## Rattus norvegicus Kif13a Kinesin family member 13A

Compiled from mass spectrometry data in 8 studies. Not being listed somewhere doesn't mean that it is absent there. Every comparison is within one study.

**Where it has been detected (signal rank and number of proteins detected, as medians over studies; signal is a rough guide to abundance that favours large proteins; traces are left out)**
• heart [#2400 of 6500 (2 studies, 1800 to 3000)]
• cardiomyocytes [#2200 of 5500 (1 study)]
• left ventricle [#2700 of 5400 (1 study)]
• right ventricle [#2800 of 5300 (1 study)]
• PC12 cells [#2400 of 3900 (1 study)]
• right atrium [#2900 of 5700 (1 study)]
• left atrium [#2900 of 5600 (1 study)]
• primitive heart tube [#3400 of 7100 (1 study)]

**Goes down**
• Tbx18 transduction vs GFP transduction, in neonatal rat ventricular myocytes in culture: 1.5x (n=5)

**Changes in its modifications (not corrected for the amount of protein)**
• S1414 phosphorylation (D3ZM20): thapsigargin vs untreated, in differentiated rat L6 myotubes: quantified only in thapsigargin (n=4)